## hslU ATP-dependent protease ATPase subunit HslU, Escherichia coli [P0A6H5]

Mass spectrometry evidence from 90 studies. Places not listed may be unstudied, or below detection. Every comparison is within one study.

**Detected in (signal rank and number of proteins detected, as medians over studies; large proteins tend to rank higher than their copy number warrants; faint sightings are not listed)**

cultured cells (Escherichia coli with Escherichia virus T7) — no. 94 of 2700 (1 study)
cultured cells (Escherichia coli with Piromyces finnis) — no. 73 of 1600 (1 study)
cultured cells (Escherichia coli with Eggerthella lenta) — no. 96 of 1300 (1 study)
adhered cells — no. 100 of 1000 (1 study)
biofilm — no. 220 of 2100 (2 studies, 180 to 260)
cultured cells — no. 190 of 1600 (72 studies, middle half 130 to 270)
cultured cells (Escherichia coli with Escherichia phage hildybeyeler) — no. 250 of 2400 (1 study)

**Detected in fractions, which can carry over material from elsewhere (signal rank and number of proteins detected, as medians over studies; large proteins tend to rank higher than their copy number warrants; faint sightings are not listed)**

cultured cells, protein aggregates — no. 170 of 2400 (1 study)
cultured cells, membrane vesicles — no. 140 of 1500 (1 study)
cultured cells, membrane vesicles, gradient fraction 8 — no. 180 of 2000 (1 study)
cultured cells, membrane vesicles, gradient fraction 10 — no. 140 of 1100 (1 study)
cultured cells, membrane vesicles, gradient fraction 11 — no. 190 of 1900 (1 study)
cultured cells, Tris-soluble fraction — no. 130 of 830 (1 study)
cultured cells, inclusion bodies — no. 160 of 1100 (1 study)
colony biofilm, outer membrane and extracellular matrix — no. 120 of 610 (1 study)
cultured cells, insoluble fraction — no. 200 of 1500 (4 studies, 74 to 410)
cultured cells, membrane vesicles, gradient fraction 7 — no. 230 of 2000 (1 study)
cultured cells, OOPS interphase — no. 170 of 1100 (1 study)
cultured cells, soluble high molecular weight fraction — no. 250 of 1800 (1 study)
cultured cells, membranes — no. 250 of 1600 (2 studies, 220 to 280)
cultured cells, membrane vesicles, gradient fraction 6 — no. 300 of 2000 (1 study)
culture medium (Escherichia phage lambda with Escherichia coli) — no. 260 of 1500 (1 study)
cultured cells, Tris/Triton X-100-soluble fraction — no. 200 of 820 (1 study)
cultured cells, Tris/SDS-soluble fraction — no. 180 of 650 (1 study)
cultured cells, membrane vesicles, gradient fraction 5 — no. 360 of 2000 (1 study)
cultured cells, 20S particles — no. 290 of 1100 (1 study)
cultured cells, soluble fraction — no. 430 of 2100 (1 study)
cultured cells, membrane vesicles, gradient fraction 4 — no. 430 of 2000 (1 study)
cultured cells, membrane vesicles, gradient fraction 3 — no. 410 of 1600 (1 study)

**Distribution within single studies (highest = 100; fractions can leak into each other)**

fractions of cultured cells: membrane vesicles, gradient fraction 8 100, membrane vesicles 99, membrane vesicles, gradient fraction 11 86, membrane vesicles, gradient fraction 10 83, down to membrane vesicles, gradient fraction 3 46

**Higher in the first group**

dnaKJ deletion vs wild type [Escherichia coli MG1655 cells grown in LB]: 7.4× (n=2)
dnaKJ and lon deletion vs wild type [Escherichia coli MG1655 cells grown in LB]: 9.1× (n=2)
editing-deficient IleRS vs wild-type IleRS, both with clpB deletion and valine added [Escherichia coli K-12 cells]: 2.6× (n=4)
editing-deficient IleRS vs wild-type IleRS, both with clpB deletion and norvaline added [Escherichia coli K-12 cells]: 2.4× (n=4)
valine added vs no addition, editing-deficient IleRS with clpB deletion [Escherichia coli K-12 cells]: 2.4× (n=4)
norvaline added vs no addition, editing-deficient IleRS with clpB deletion [Escherichia coli K-12 cells]: 2.5× (n=4); this study has 2 more such comparisons
early stationary phase vs exponential phase [Escherichia coli K-12 DH5α cells grown in M9LB medium]: 1.5× (n=3)
early stationary phase vs exponential phase [OOPS interphase (protein-RNA adducts) from UV-cross-linked Escherichia coli K-12 DH5α cells grown in M9LB medium]: 2.2× (n=3)
lon E240K suppressor vs rnpA49 parent, both at 30 C [Escherichia coli K-12 MG1655 cultures]: 1.6× (n=2)
lon E240K suppressor vs rnpA49 parent, both at 40 C [Escherichia coli K-12 MG1655 cultures]: 1.5× (n=2)
5x rnpA49 amplification vs rnpA49 parent, both at 30 C [Escherichia coli K-12 MG1655 cultures]: 1.5× (n=2)
5x rnpA49 amplification vs rnpA49 parent, both at 40 C [Escherichia coli K-12 MG1655 cultures]: 1.3× (n=2)
glucose plus casamino acids vs glucose only, strain LY177 [Escherichia coli cells grown in M9 minimal medium]: 1.9× (n=3)
EPEC-0 infection (2 h) vs uninfected [human SNU-C5 colorectal cancer cells]: 7.1× (n=2)
EPEC-1 infection (2 h) vs uninfected [human SNU-C5 colorectal cancer cells]: 36× (n=2)
EPEC-2 infection (2 h) vs uninfected [human SNU-C5 colorectal cancer cells]: 32× (n=2)
EPEC-1 TirAA infection (2 h) vs uninfected [human SNU-C5 colorectal cancer cells]: 43× (n=2)

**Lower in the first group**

hfq deletion vs wild type [Escherichia coli K-12 MG1655 cells grown in Gutnick minimal medium and nitrogen-starved for 24 h]: 1.5× (n=3)
tusA deletion vs wild type [Escherichia coli BW25113 cells grown anaerobically in LB with nitrate]: 1.5× (n=3)
mnmA deletion vs wild type [Escherichia coli BW25113 cells grown anaerobically in LB with nitrate]: 1.7× (n=3)
0.95 mM glyphosate from start (chronic) vs vehicle control [Escherichia coli K-12 MG1655 cultures in minimal medium]: 2× (n=3)
K4M-derived strains (cnFDH) vs K4e parent (psFDH), during mevalonate production [formatotrophic engineered Escherichia coli strains carrying a mevalonate pathway plasmid, grown on formate and glucose]: 2.2× (n=4)
K4M* strain vs K4e parental strain, during mevalonate production [engineered formatotrophic Escherichia coli K4 strains carrying the mevalonate pathway plasmid]: 1.8× (n=4)
evolved K4Me1 vs K4e parental strain, during mevalonate production [engineered formatotrophic Escherichia coli K4 strains carrying the mevalonate pathway plasmid]: 2.5× (n=4)
evolved K4Me2 vs K4e parental strain, during mevalonate production [engineered formatotrophic Escherichia coli K4 strains carrying the mevalonate pathway plasmid]: 2.4× (n=4)
K4M* strain vs K4e parental strain [engineered formatotrophic Escherichia coli K4 strains]: 2.2× (n=3); this study has 2 more such comparisons

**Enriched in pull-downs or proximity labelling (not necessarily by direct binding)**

His-tagged SecYEG pull-down vs untagged SecYEG control, without cross-linking [TALON pull-downs of membrane extracts from Escherichia coli BL21 cells overexpressing SecYEG]: 5.2× (n=4)
Cysto-33 probe pull-down vs DMSO control [Escherichia coli M6 mutant cells]: 2.2× (n=4)
phosphohistidine analog probe pull-down vs methyl control probe pull-down [photoaffinity probe streptavidin pull-downs from Escherichia coli K-12 lysate]: 2.3× (n=3)

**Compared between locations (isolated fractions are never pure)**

Tris/Triton X-100-soluble fraction vs Tris-soluble fraction [Escherichia coli K-12 MG1655 cells grown in LB to early stationary phase]: 1.7× higher (n=3)
outer membrane vesicles vs parent whole bacteria [Escherichia coli cultured cells]: 2.2× higher (n=3)